== Methanococcus maripaludis Sirohydrochlorin cobaltochelatase (cbiX) ==

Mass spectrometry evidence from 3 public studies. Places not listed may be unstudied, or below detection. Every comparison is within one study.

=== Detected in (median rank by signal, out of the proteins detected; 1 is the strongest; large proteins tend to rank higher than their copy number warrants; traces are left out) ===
• cultured cells (Methanococcus maripaludis with Desulfovibrio vulgaris)	rank 300 of 3000 (1 study)
• cultured cells	rank 170 of 730 (3 studies, 120 to 190)

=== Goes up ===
• HR2 coculture sample 300 vs ancestral coculture [syntrophic coculture of Methanococcus maripaludis and Desulfovibrio vulgaris]: 1.8× (n=5)
• HR2 coculture sample 1000 vs ancestral coculture [syntrophic coculture of Methanococcus maripaludis and Desulfovibrio vulgaris]: 1.6× (n=5)